== AKTIP (AKT-interacting protein) in Homo sapiens [Q9H8T0] ==

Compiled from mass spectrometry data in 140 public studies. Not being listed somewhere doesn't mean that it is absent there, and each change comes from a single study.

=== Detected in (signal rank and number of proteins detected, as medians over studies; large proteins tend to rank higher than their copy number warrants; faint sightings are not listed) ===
  organotypic epidermis	#2100 of 6700 (1 study)
  2-cell embryo	#2100 of 6100 (1 study)
  pancreas	#2200 of 6200 (1 study)
  stratum corneum	#1700 of 3500 (1 study)
  intestinal epithelial cell monolayers	#2100 of 5500 (1 study)
  germinal vesicle oocytes	#2400 of 6000 (1 study)
  skin organoid epidermis	#2700 of 7100 (1 study)
  skeletal muscle	#2500 of 5100 (1 study)
  retinal pigment epithelium	#3000 of 7100 (1 study)
  skin	#2100 of 3400 (1 study)
  NCI-H1568 cells	#3100 of 7200 (1 study)
  Caco-2 cells	#2800 of 5800 (2 studies, 2200 to 3400)
  iPSC-derived cortical neurons	#2500 of 4600 (1 study)
  heart left ventricle	#2800 of 5500 (3 studies, 1200 to 4800)
  colorectal cancer organoids	#3100 of 6400 (1 study)
  Calu-3 cells	#3300 of 7400 (2 studies, 2800 to 3900)
  RKO cells	#3000 of 5900 (1 study)
  sperm	#2900 of 5000 (3 studies, 2700 to 4400)
  Caco-2 cells (Homo sapiens with Severe acute respiratory syndrome coronavirus 2)	#3500 of 7400 (1 study)
  NCI-H660 cells	#4000 of 9500 (1 study)
  iPSC-derived dopaminergic neurons	#3900 of 8800 (1 study)
  LNCaP cells	#3300 of 6300 (3 studies, 2500 to 3900)
  GP2d cells	#3300 of 6200 (1 study)
  jejunal enterocytes	#3300 of 6200 (1 study)
  MCF7 and T47D cells	#3700 of 7400 (1 study)
  Calu-3 cells (Homo sapiens with Severe acute respiratory syndrome coronavirus 2)	#3800 of 7400 (3 studies, 2800 to 4100)
  H441 cells	#3800 of 7600 (1 study)
  PSN1 cells	#4200 of 8900 (1 study)
  blastocyst	#3400 of 5800 (1 study)
  blood neutrophils	#3200 of 5000 (1 study)
  lung microvascular endothelial cells	#3100 of 4600 (1 study)
  DLD-1 cells	#4300 of 8900 (3 studies, 3800 to 4400)
  HMC3 cells	#4100 of 8200 (1 study)
  T47D cells	#3600 of 5900 (1 study)
  brain	#3500 of 5500 (2 studies, 3200 to 3800)
  enteroids	#3800 of 6300 (1 study)
  BT-474 cells	#4300 of 8000 (2 studies, 4100 to 4400)
  bone marrow mesenchymal stromal cells	#3700 of 5800 (1 study)
  A431 cells	#3800 of 6200 (2 studies, 2800 to 4800)
  AGS cells	#3500 of 5300 (3 studies, 3200 to 4400)
  placenta barrier model	#4100 of 7000 (1 study)
  TIG-3 cells	#4000 of 6700 (1 study)
  U2OS cells	#4300 of 7700 (6 studies, 4000 to 6000)
  kidney tubulointerstitium	#4100 of 6800 (1 study)
  Ishikawa cells	#4100 of 6800 (1 study)
  MRC-5 cells	#3900 of 5900 (1 study)
  LS174T cells	#3900 of 6000 (1 study)
  MRC-5 cells (Homo sapiens with Simian adenovirus Y25 with Severe acute respiratory syndrome coronavirus 2)	#3900 of 5900 (1 study)
  GAMG cells	#4100 of 6600 (1 study)
  HUVEC	#4500 of 7900 (2 studies, 4300 to 4700)
  embryonic stem cells	#4700 of 8400 (2 studies, 3700 to 5600)
  A549 cells	#4700 of 8100 (3 studies, 2200 to 4800)
  cultured cancer cells	#4800 of 8300 (1 study)
  MDA-MB-468 cells	#4900 of 8800 (2 studies, 3800 to 6000)
  LNCaP AI cells	#4300 of 6700 (1 study)
  liver	#4300 of 6700 (2 studies, 3800 to 4800)
  iPSC-derived astrocytes (Homo sapiens with JC polyomavirus)	#4600 of 7600 (1 study)
  SH-SY5Y cells	#5200 of 9500 (2 studies, 5100 to 5200)
  jejunal mucosa	#4200 of 6400 (1 study)
  cortical organoids	#4100 of 6100 (1 study)
  induced neurons	#4600 of 7600 (1 study)
  BT-20 cells	#4800 of 8100 (1 study)
  HEK293T cells	#4500 of 7100 (9 studies, middle half 3200 to 4800)
  VCaP cells	#4500 of 7100 (1 study)
  HT-29 cells	#5200 of 9400 (2 studies, 4500 to 5900)
  K562 cells	#4700 of 7500 (2 studies, 4600 to 4700)
  K029A cells	#4400 of 6600 (1 study)
  cerebral organoids	#4600 of 7200 (2 studies, 4500 to 4600)
  prefrontal cortex	#5000 of 8500 (1 study)
  jejunal enteroids	#4400 of 6700 (1 study)
  HEK293 cells	#4800 of 7700 (11 studies, middle half 3400 to 5800)
  iPSC-derived retinal pigment epithelium	#4800 of 7600 (1 study)
  PC-3 cells	#5000 of 8300 (2 studies, 4800 to 5300)
  LS1034 cells	#4900 of 7900 (1 study)
  HAP1 cells	#5100 of 8300 (2 studies, 4300 to 5900)
  MCF7 cells	#4800 of 7200 (5 studies, 3500 to 5400)
  giant cell tumor of bone cells	#4700 of 7000 (1 study)
  osteoblasts	#4800 of 7100 (1 study)
  MCF10A cells	#5200 of 8400 (2 studies, 4400 to 6000)
  SNU-C5 cells	#5100 of 8000 (1 study)
  SW480 cells	#5400 of 8800 (2 studies, 4900 to 5900)
  prostate cancer cells	#5300 of 8400 (2 studies, 4900 to 5700)
  lung	#5700 of 9800 (2 studies, 5000 to 6400)
  HCT116 cells	#4900 of 7200 (3 studies, 4100 to 5800)
  HepG2 cells	#5300 of 8200 (3 studies, 1600 to 5700)
  SNU-C5 cells (Homo sapiens with Escherichia coli)	#5600 of 9100 (1 study)
  T-REx-293 cells	#5500 of 8900 (1 study)
  bone marrow mesenchymal stem cells	#4900 of 7100 (1 study)
  iPSC-derived neuronal cells	#5100 of 7600 (1 study)
  ARPE-19 cells	#5400 of 8300 (1 study)
  SK-MEL-2 cells	#5400 of 8000 (1 study)
  KYSE-270 cells	#5600 of 8300 (1 study)
  TT cells	#5600 of 8100 (1 study)
  COR-L24 cells	#5800 of 8500 (1 study)
  HEK293 Flp-In cells	#5800 of 8400 (1 study)
  glioma stem cells	#5800 of 8500 (2 studies, 4900 to 6800)
  lentoid bodies	#6000 of 8700 (1 study)
  induced pluripotent stem cells	#6000 of 8700 (2 studies, 5400 to 6600)
  LS180 cells	#6900 of 11000 (1 study)
  Merkel cell carcinoma xenograft tumor (Homo sapiens with Mus musculus)	#7100 of 11000 (1 study)
  Huh7 cells	#7000 of 10000 (2 studies, 6800 to 7300)

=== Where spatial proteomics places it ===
  cytosol	HEK293 cells, SGBS preadipocytes
  nucleus/chromatin (UniProt gives cytoplasm and cell membrane)	U2OS cells

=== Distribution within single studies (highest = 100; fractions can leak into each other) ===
  SK-BR-3 cells 100, HCC1937 cells 82, HCC1954 cells 80, HCC70 cells 68, down to BT-549 cells 43

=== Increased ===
  human ASC/TERT1 adipose-derived mesenchymal stem cells carrying an empty vector | osteogenic induction for 14 days vs growth medium (day 0), mock control cells | 2.7x (n=3)
  embryoid bodies differentiated from human HS980 embryonic stem cells vs human HS980 embryonic stem cells | embryoid body differentiation vs undifferentiated stem cells | 1.6x (n=3)
  human HCC827 lung adenocarcinoma cells | gefitinib-resistant HCC827/GR vs parental HCC827 | 2.4x (n=3)
  induced hepatocytes differentiated from human iPSCs in culture vs human induced pluripotent stem cells | induced hepatocytes vs iPSCs, both control | 2.7x (n=5)
  human iPSC-derived cells carrying doxycycline-inducible NGN2, cultured feeder-free | day 7 of neuronal induction vs undifferentiated iPSCs | 1.6x (n=3)
  human iPSC-derived cardiomyocytes | day 60 vs day 5 of maturation, wild type | 2.6x (n=3)
  human iPSC-derived cardiomyocytes | day 60 vs day 5 of maturation, cTnC D65A mutant | 12x (n=3)
  human induced pluripotent stem cells differentiated into keratinocytes in culture | day 17 of differentiation vs day 0 | 2.8x (n=5)
  human pancreatic ductal adenocarcinoma cells | sotorasib plus JWJ-01-306 vs sotorasib alone (5 days) | 1.8x (n=3)
  human PC-3 prostate cancer cells | β-boswellic acid (50 µM, 48 h) vs untreated | 1.5x (n=3)
  human ReNcell neural stem cells differentiated into neurons | day 8 vs day 0 of neuronal induction, 2D culture | 1.4x (n=2)
  human ReNcell neural stem cells differentiated into neurons | day 18 vs day 0 of neuronal induction, 2D culture | 1.4x (n=2)
  human ReNcell neural stem cells differentiated into neurons | day 3 vs day 0 of neuronal induction, 3D culture | 1.3x (n=2)
  human SEM B-cell acute lymphoblastic leukemia cells carrying an auxin-inducible degron on CTCF | CTCF degradation by IAA (48 h) vs untreated | 1.4x (n=3)

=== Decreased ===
  human induced pluripotent stem cells 201B7 vs human dermal fibroblasts HDF1388 in culture | iPSC 201B7 vs parental dermal fibroblasts | 2x (n=3)
  human PaTu-8902 pancreatic cancer cells | 500 nM brequinar (7 days) vs DMSO | 1.5x (n=3)
  human PaTu-8902 pancreatic cancer cells | 5 uM brequinar (7 days) vs DMSO | 1.3x (n=3)

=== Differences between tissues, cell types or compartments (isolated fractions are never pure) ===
  Homo sapiens CD4+ T cells | nucleus vs cytosol, resting cells | 2.2x lower (n=3)
  Homo sapiens CD4+ T cells | membrane/organelle fraction vs cytosol, resting cells | 2.7x lower (n=3)

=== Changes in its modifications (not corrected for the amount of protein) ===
  S16 phosphorylation (Q9H8T0): human PANC-1 pancreatic carcinoma cells | vvDD-IL2 vaccinia virus infection vs mock | 1.6x higher (n=4)
  S16 phosphorylation (Q9H8T0): human retinal pigment epithelial cells | okadaic acid vs untreated | 1.7x higher (n=3)
  S30 phosphorylation (Q9H8T0): human DLD-1 cells | 10% serum (10 min) vs untreated | 2.9x lower (n=4)